Putative guanine nucleotide-exchange factor SED4 (SED4) in Saccharomyces cerevisiae

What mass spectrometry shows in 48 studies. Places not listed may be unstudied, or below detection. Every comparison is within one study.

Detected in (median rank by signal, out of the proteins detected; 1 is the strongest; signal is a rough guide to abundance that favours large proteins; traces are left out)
- cultured cells; no. 1800 of 3700 (39 studies, middle half 1600 to 2100)

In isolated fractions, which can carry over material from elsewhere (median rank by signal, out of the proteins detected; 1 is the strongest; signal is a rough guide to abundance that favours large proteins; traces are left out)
- cultured cells, ER membranes, Rtn1 immunoisolation; no. 200 of 1600 (1 study)
- cultured cells, carbonate-washed membranes; no. 390 of 2900 (1 study)
- cultured cells, vacuolar membrane; no. 700 of 2600 (1 study)
- cultured cells, mitochondria; no. 830 of 3000 (1 study)
- cultured cells, 6,000 g pellet; no. 970 of 4000 (1 study)
- cultured cells, crude membranes; no. 970 of 3500 (1 study)
- cultured cells, 3,000 g pellet; no. 1200 of 3900 (1 study)

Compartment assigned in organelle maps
- endoplasmic reticulum; yeast cells

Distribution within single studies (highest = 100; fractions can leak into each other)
- fractions of cultured cells: ER membranes, Rtn1 immunoisolation 100, carbonate-washed membranes 30, crude membranes 13, whole 5
- fractions of cultured cells: 6,000 g pellet 100, 3,000 g pellet 91, 1,000 g pellet 84, 12,000 g pellet 58, down to 24,000 g pellet 26

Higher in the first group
- soluble fraction of Saccharomyces cerevisiae cultures; 42 °C for 30 min then recovery at 25 °C vs 25 °C: 5.7-fold (n=3)
- haploid Saccharomyces cerevisiae cells grown in SCD medium; prior heat shock vs no heat shock, 1 h glucose starvation with antimycin A: 1.7-fold (n=4)
- mitochondria isolated from Saccharomyces cerevisiae YPH499 cells; 37 °C vs 23 °C in wild type: 1.7-fold (n=4)

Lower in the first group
- Saccharomyces cerevisiae cells; PAN3 deletion vs wild type: 1.7-fold (n=4)
- Saccharomyces cerevisiae cells; UPF3 deletion vs wild type: 1.8-fold (n=4)
- clarified lysate of Saccharomyces cerevisiae BY4742 cells from log-phase culture; desiccated and rehydrated soluble fraction vs total lysate: 5.8-fold (n=3)

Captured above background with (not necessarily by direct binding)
- cobalt-affinity pull-downs from UV-irradiated Saccharomyces cerevisiae W303 cells; His-Hsc82 pull-down vs untagged strain pull-down: quantified only in His-Hsc82 WT (n=3)
- anti-ALFA pull-downs from Saccharomyces cerevisiae cells; ALFA-tagged Lcb1 pull-down vs untagged control pull-down: 2.4-fold (n=3)

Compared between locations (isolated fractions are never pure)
- Saccharomyces cerevisiae cells expressing Elo3 bait grown in SCD complete medium; Elo3-isolated ER membranes vs whole cell lysate: 19-fold higher (n=3)
- Saccharomyces cerevisiae cells expressing Rtn1 bait grown in SCD complete medium; Rtn1-isolated ER membranes vs whole cell lysate: 14-fold higher (n=3)